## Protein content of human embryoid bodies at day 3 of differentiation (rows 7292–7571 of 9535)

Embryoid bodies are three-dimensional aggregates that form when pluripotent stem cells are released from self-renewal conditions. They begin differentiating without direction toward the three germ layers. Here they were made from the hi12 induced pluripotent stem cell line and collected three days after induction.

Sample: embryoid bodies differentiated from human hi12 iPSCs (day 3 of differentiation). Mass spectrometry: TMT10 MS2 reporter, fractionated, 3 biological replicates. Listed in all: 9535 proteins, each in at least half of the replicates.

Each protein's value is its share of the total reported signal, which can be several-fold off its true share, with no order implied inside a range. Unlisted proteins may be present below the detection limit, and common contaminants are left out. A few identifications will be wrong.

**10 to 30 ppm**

| Gene name | Protein |
| --- | --- |
| A0A0A0MRY4 | Spermatogenesis-associated protein 13 |
| AADAT | Kynurenine/alpha-aminoadipate aminotransferase, mitochondrial |
| ABHD13 | Protein ABHD13 |
| ABHD18 | Protein ABHD18 |
| ABLIM3 | Actin-binding LIM protein 3 |
| ACP5 | Tartrate-resistant acid phosphatase type 5 |
| ACTA2 | Actin, aortic smooth muscle |
| ACYP2 | Acylphosphatase-2 |
| ADCY6 | Adenylate cyclase type 6 |
| ADCY9 | Adenylate cyclase type 9 |
| AK6 | Adenylate kinase isoenzyme 6 |
| ALG12 | Dol-P-Man:Man(7)GlcNAc(2)-PP-Dol alpha-1,6-mannosyltransferase |
| ALKBH6 | Probable RNA/DNA demethylase ALKBH6 |
| AMOTL1 | Angiomotin-like protein 1 |
| ANKRD10 | Ankyrin repeat domain-containing protein 10 |
| AP1AR | AP-1 complex-associated regulatory protein |
| APBB2 | Amyloid beta precursor protein binding family B member 2 |
| APEX2 | DNA-(apurinic or apyrimidinic site) endonuclease 2 |
| ARHGAP27 | Rho GTPase-activating protein 27 |
| ATP5PF | ATP synthase peripheral stalk subunit F6, mitochondrial |
| ATP9B | Probable phospholipid-transporting ATPase IIB |
| ATPAF2 | ATP synthase mitochondrial F1 complex assembly factor 2 |
| BCL2L1 | Bcl-2-like protein 1 |
| BCLAF3 | BCLAF1 and THRAP3 family member 3 |
| BLOC1S6 | Biogenesis of lysosome-related organelles complex 1 subunit 6 |
| BMI1 | Polycomb complex protein BMI-1 |
| BORCS6 | BLOC-1-related complex subunit 6 |
| C1orf21 | Uncharacterized protein C1orf21 |
| C1orf226 | Uncharacterized protein C1orf226 |
| C1orf50 | Uncharacterized protein C1orf50 |
| CA11 | Carbonic anhydrase-related protein 11 |
| CAVIN3 | Caveolae-associated protein 3 |
| CBLC | E3 ubiquitin-protein ligase CBL-C |
| CCDC167 | Coiled-coil domain-containing protein 167 |
| CCPG1 | Cell cycle progression protein 1 |
| CDH13 | Cadherin-13 |
| CDKN2A | Cyclin-dependent kinase inhibitor 2A |
| CDS1 | Phosphatidate cytidylyltransferase 1 |
| CEBPG | CCAAT/enhancer-binding protein gamma |
| CEND1 | Cell cycle exit and neuronal differentiation protein 1 |
| CENPN | Centromere protein N |
| CEP162 | Centrosomal protein of 162 kDa |
| CEP20 | Centrosomal protein 20 |
| CEP295 | Centrosomal protein of 295 kDa |
| CERK | Ceramide kinase |
| CHRAC1 | Chromatin accessibility complex protein 1 |
| CHTF8 | Chromosome transmission fidelity protein 8 homolog |
| CILP2 | Cartilage intermediate layer protein 2 |
| CLN8 | Protein CLN8 |
| CNEP1R1 | Nuclear envelope phosphatase-regulatory subunit 1 |
| CNTNAP2 | Contactin-associated protein-like 2 |
| COL2A1 | Collagen alpha-1(II) chain |
| COLEC12 | Collectin-12 |
| COMMD2 | COMM domain-containing protein 2 |
| COX19 | Cytochrome c oxidase assembly protein COX19 |
| CPEB2/CPEB3 | Cytoplasmic polyadenylation element-binding protein 2 |
| CRIP2 | Cysteine-rich protein 2 |
| CRTC2 | CREB-regulated transcription coactivator 2 |
| CXCL14 | C-X-C motif chemokine 14 |
| DDX60 | Probable ATP-dependent RNA helicase DDX60 |
| DGCR6L/DGCR6 | Protein DGCR6L |
| DHRS3 | Short-chain dehydrogenase/reductase 3 |
| DIP2C | Disco-interacting protein 2 homolog C |
| DNAJC6 | Auxilin |
| DNALI1 | Axonemal dynein light intermediate polypeptide 1 |
| DTNBP1 | Dysbindin |
| DUSP16 | Dual specificity protein phosphatase 16 |
| EBP | 3-beta-hydroxysteroid-Delta(8),Delta(7)-isomerase |
| ECHDC3 | Enoyl-CoA hydratase domain-containing protein 3, mitochondrial |
| EEF2KMT/FAM86B1/FAM86B2 | Protein-lysine N-methyltransferase EEF2KMT |
| EIF2AK1 | Eukaryotic translation initiation factor 2-alpha kinase 1 |
| ELP5 | Elongator complex protein 5 |
| ENTPD6 | nucleoside diphosphate phosphatase |
| EPDR1 | Mammalian ependymin-related protein 1 |
| ERCC6 | DNA excision repair protein ERCC-6 |
| ERICH5 | Glutamate-rich protein 5 |
| ERO1B | ERO1-like protein beta |
| EURL | Protein EURL homolog |
| FAAH | Fatty-acid amide hydrolase 1 |
| FADD | FAS-associated death domain protein |
| FAM117A | Protein FAM117A |
| FBLL1 | RNA 2'-O-methyltransferase FBLL1 |
| FBXL15 | F-box/LRR-repeat protein 15 |
| FCHSD2 | F-BAR and double SH3 domains protein 2 |
| FEZ2 | Fasciculation and elongation protein zeta-2 |
| FHIP1B | FHF complex subunit HOOK-interacting protein 1B |
| FIZ1 | Flt3-interacting zinc finger protein 1 |
| GALNT4 | Polypeptide N-acetylgalactosaminyltransferase 4 |
| GDF15 | Growth/differentiation factor 15 |
| GLRX5 | Glutaredoxin-related protein 5, mitochondrial |
| GLS2 | Glutaminase liver isoform, mitochondrial |
| GNG4 | Guanine nucleotide-binding protein G(I)/G(S)/G(O) subunit gamma-4 |
| GPATCH2L | G patch domain-containing protein 2-like |
| GRAMD1B | Protein Aster-B |
| GREM1 | Gremlin-1 |
| GRID2 | Glutamate receptor ionotropic, delta-2 |
| GSTM3 | Glutathione S-transferase Mu 3 |
| HDAC8 | Histone deacetylase 8 |
| HIGD1A | HIG1 domain family member 1A, mitochondrial |
| HROB | Homologous recombination OB-fold protein |
| HTRA2 | Serine protease HTRA2, mitochondrial |
| HYI | Putative hydroxypyruvate isomerase |
| IFI30 | Gamma-interferon-inducible lysosomal thiol reductase |
| IFT25 | Intraflagellar transport protein 25 homolog |
| IFT57 | Intraflagellar transport protein 57 homolog |
| IGFBP3 | Insulin-like growth factor-binding protein 3 |
| IRAK1 | Interleukin-1 receptor-associated kinase 1 |
| ITFG2 | KICSTOR complex protein ITFG2 |
| ITM2A | Integral membrane protein 2A |
| KALRN | Kalirin |
| KCT2 | Keratinocyte-associated transmembrane protein 2 |
| KDF1 | Keratinocyte differentiation factor 1 |
| KLHL3 | Kelch-like protein 3 |
| KLHL36 | Kelch-like protein 36 |
| KLKB1 | Plasma kallikrein |
| LAMTOR4 | Ragulator complex protein LAMTOR4 |
| LIFR | Leukemia inhibitory factor receptor |
| LIN37 | Protein lin-37 homolog |
| LINGO1 | Leucine-rich repeat and immunoglobulin-like domain-containing nogo receptor-interacting protein 1 |
| LMBRD1 | Lysosomal cobalamin transport escort protein LMBD1 |
| LOX | Protein-lysine 6-oxidase |
| LSM7 | U6 snRNA-associated Sm-like protein LSm7 |
| MALSU1 | Mitochondrial assembly of ribosomal large subunit protein 1 |
| MAP3K1 | Mitogen-activated protein kinase kinase kinase 1 |
| MCUB | Calcium uniporter regulatory subunit MCUb, mitochondrial |
| MED19 | Mediator of RNA polymerase II transcription subunit 19 |
| MEX3D | RNA-binding protein MEX3D |
| MROH1 | Maestro heat-like repeat-containing protein family member 1 |
| MRPS18C | Small ribosomal subunit protein bS18m |
| MTARC2 | Mitochondrial amidoxime reducing component 2 |
| MTHFSD | Methenyltetrahydrofolate synthase domain-containing protein |
| MTRF1L | Peptide chain release factor 1-like, mitochondrial |
| MVB12A | Multivesicular body subunit 12A |
| MXRA8 | Matrix remodeling-associated protein 8 |
| MYL3 | Myosin light chain 3 |
| MYNN | Myoneurin |
| NAA38 | N-alpha-acetyltransferase 38, NatC auxiliary subunit |
| NAP1L3 | Nucleosome assembly protein 1-like 3 |
| NBEAL1 | Neurobeachin-like protein 1 |
| NBR1 | Next to BRCA1 gene 1 protein |
| NDRG1 | Protein NDRG1 |
| NEFH | Neurofilament heavy polypeptide |
| NHLRC3 | NHL repeat-containing protein 3 |
| NMNAT1 | Nicotinamide/nicotinic acid mononucleotide adenylyltransferase 1 |
| NUDT2 | Bis(5'-nucleosyl)-tetraphosphatase [asymmetrical] |
| NUDT8 | Mitochondrial coenzyme A diphosphatase NUDT8 |
| ODAD2 | Outer dynein arm-docking complex subunit 2 |
| OGFOD3 | 2-oxoglutarate and iron-dependent oxygenase domain-containing protein 3 |
| PABIR1 | PPP2R1A-PPP2R2A-interacting phosphatase regulator 1 |
| PAGR1 | PAXIP1-associated glutamate-rich protein 1 |
| PAQR8 | Membrane progestin receptor beta |
| PCDH18 | Protocadherin-18 |
| PCDHB16 | Protocadherin beta-16 |
| PEX7 | Peroxisomal targeting signal 2 receptor |
| PIGA | Phosphatidylinositol N-acetylglucosaminyltransferase subunit A |
| PITPNM1 | Membrane-associated phosphatidylinositol transfer protein 1 |
| PLCXD1 | PI-PLC X domain-containing protein 1 |
| PNMA3 | Paraneoplastic antigen Ma3 |
| POLQ | DNA polymerase theta |
| POMGNT1 | Protein O-linked-mannose beta-1,2-N-acetylglucosaminyltransferase 1 |
| PPCDC | Phosphopantothenoylcysteine decarboxylase |
| PPFIBP2 | Liprin-beta-2 |
| PPM1J | Protein phosphatase 1J |
| PPM1L | Protein phosphatase 1L |
| PPP1R14A | Protein phosphatase 1 regulatory subunit 14A |
| PRDM15 | PR domain zinc finger protein 15 |
| PRKCZ | Protein kinase C zeta type |
| PUS10 | tRNA pseudouridine synthase Pus10 |
| PXMP2 | Peroxisomal membrane protein 2 |
| RARRES2 | Retinoic acid receptor responder protein 2 |
| RCE1 | CAAX prenyl protease 2 |
| RGP1 | RAB6A-GEF complex partner protein 2 |
| RHBDF1 | Inactive rhomboid protein 1 |
| RIMS2 | Regulating synaptic membrane exocytosis protein 2 |
| RIPOR2 | Rho family-interacting cell polarization regulator 2 |
| RNF141 | RING finger protein 141 |
| RNF181 | E3 ubiquitin-protein ligase RNF181 |
| RXRA/RXRG | Retinoic acid receptor RXR-alpha |
| SEL1L3 | Protein sel-1 homolog 3 |
| SEMA6B | Semaphorin-6B |
| SERGEF | Secretion-regulating guanine nucleotide exchange factor |
| SFMBT1 | Scm-like with four MBT domains protein 1 |
| SFR1 | Swi5-dependent recombination DNA repair protein 1 homolog |
| SFT2D2 | Vesicle transport protein SFT2B |
| SGSH | N-sulphoglucosamine sulphohydrolase |
| SH3GL2 | Endophilin-A1 |
| SIKE1 | Suppressor of IKBKE 1 |
| SIRT2 | NAD-dependent protein deacetylase sirtuin-2 |
| SLC17A5 | Sialin |
| SLC1A3 | Excitatory amino acid transporter 1 |
| SLC1A4 | Neutral amino acid transporter A |
| SLC26A2 | Sulfate transporter |
| SLC29A2 | Equilibrative nucleoside transporter 2 |
| SLC2A8 | Solute carrier family 2, facilitated glucose transporter member 8 |
| SLC35E1 | Solute carrier family 35 member E1 |
| SLC41A3 | Solute carrier family 41 member 3 |
| SLC43A1 | Large neutral amino acids transporter small subunit 3 |
| SMPD2 | Sphingomyelin phosphodiesterase 2 |
| SMYD2 | N-lysine methyltransferase SMYD2 |
| SNX11 | Sorting nexin-11 |
| SPATA2 | Spermatogenesis-associated protein 2 |
| SSH1 | Protein phosphatase Slingshot homolog 1 |
| STAP2 | Signal-transducing adaptor protein 2 |
| STRADA | STE20-related kinase adapter protein alpha |
| STX10 | Syntaxin-10 |
| STX1B | Syntaxin-1B |
| SUPT7L | STAGA complex 65 subunit gamma |
| SWSAP1 | ATPase SWSAP1 |
| SYNM | Synemin |
| TATDN3 | Deoxyribonuclease TATDN3 |
| TEDC2 | Tubulin epsilon and delta complex protein 2 |
| TFPT | TCF3 fusion partner |
| TINF2 | TERF1-interacting nuclear factor 2 |
| TLE4 | Transducin-like enhancer protein 4 |
| TM7SF3 | Transmembrane 7 superfamily member 3 |
| TMCC3 | Transmembrane and coiled-coil domain protein 3 |
| TNFRSF10A | Tumor necrosis factor receptor superfamily member 10A |
| TRANK1 | TPR and ankyrin repeat-containing protein 1 |
| TRPC6 | Short transient receptor potential channel 6 |
| TSC22D4 | TSC22 domain family protein 4 |
| TTLL5 | Tubulin polyglutamylase TTLL5 |
| USP53 | Ubiquitin carboxyl-terminal hydrolase 53 |
| USP6NL | USP6 N-terminal-like protein |
| VASN | Vasorin |
| VSIG10 | V-set and immunoglobulin domain-containing protein 10 |
| WWOX | WW domain-containing oxidoreductase |
| YIPF6 | Protein YIPF6 |
| ZFP62 | Zinc finger protein 62 homolog |
| ZNF184 | Zinc finger protein 184 |
| ZNF248 | Zinc finger protein 248 |
| ZNF268 | Zinc finger protein 268 |
| ZNF552 | Zinc finger protein 552 |
| ZNF561 | Zinc finger protein 561 |
| ZNF670 | Zinc finger protein 670 |
| ZNF92 | Zinc finger protein 92 |

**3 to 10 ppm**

| Symbol | Name |
| --- | --- |
| ADPRH | ADP-ribosylhydrolase ARH1 |
| ARHGAP44 | Rho GTPase-activating protein 44 |
| ATP13A2 | Polyamine-transporting ATPase 13A2 |
| CD320 | CD320 antigen |
| CDC42EP1 | Cdc42 effector protein 1 |
| CENPVL3/CENPVL2/CENPVL1 | Centromere protein V-like protein 3 |
| CKS2 | Cyclin-dependent kinases regulatory subunit 2 |
| CLDND1 | Claudin domain-containing protein 1 |
| CTSH | Pro-cathepsin H |
| ELAC1 | Zinc phosphodiesterase ELAC protein 1 |
| ELOVL6 | Very long chain fatty acid elongase 6 |
| ENPP5 | Ectonucleotide pyrophosphatase/phosphodiesterase family member 5 |
| FAM118A | Protein FAM118A |
| LDB2 | LIM domain-binding protein 2 |
| LENG1 | Leukocyte receptor cluster member 1 |
| NFATC2IP | NFATC2-interacting protein |
| NHS | Actin remodeling regulator NHS |
| OSBPL5 | Oxysterol-binding protein-related protein 5 |
| PEX10 | Peroxisome biogenesis factor 10 |
| PIK3R3 | Phosphatidylinositol 3-kinase regulatory subunit gamma |
| RAB11FIP2 | Rab11 family-interacting protein 2 |
| RAB32 | Ras-related protein Rab-32 |
| RHBDD3 | Rhomboid domain-containing protein 3 |
| S100PBP | S100P-binding protein |
| SCHIP1/IQCJ-SCHIP1 | Schwannomin-interacting protein 1 |
| SERAC1 | Protein SERAC1 |
| SH3PXD2A | SH3 and PX domain-containing protein 2A |
| SLC25A17 | Peroxisomal membrane protein PMP34 |
| SLC31A1 | High affinity copper uptake protein 1 |
| SNX16 | Sorting nexin-16 |
| STARD10 | START domain-containing protein 10 |
| TBCCD1 | TBCC domain-containing protein 1 |
| TDRD7 | Tudor domain-containing protein 7 |
| TIAM2 | Rho guanine nucleotide exchange factor TIAM2 |
| TOX | Thymocyte selection-associated high mobility group box protein TOX |
| TRAF3IP1 | TRAF3-interacting protein 1 |
| TRAPPC14 | Trafficking protein particle complex subunit 14 |
| TRIM45 | E3 ubiquitin-protein ligase TRIM45 |
| TVP23B/TVP23C | Golgi apparatus membrane protein TVP23 homolog B |
| UBE3B | Ubiquitin-protein ligase E3B |
| UNC93B1 | Protein unc-93 homolog B1 |
| USP46 | Ubiquitin carboxyl-terminal hydrolase 46 |
| VAMP5 | Vesicle-associated membrane protein 5 |
| WWC1 | Protein KIBRA |
| ZNF708 | Zinc finger protein 708 |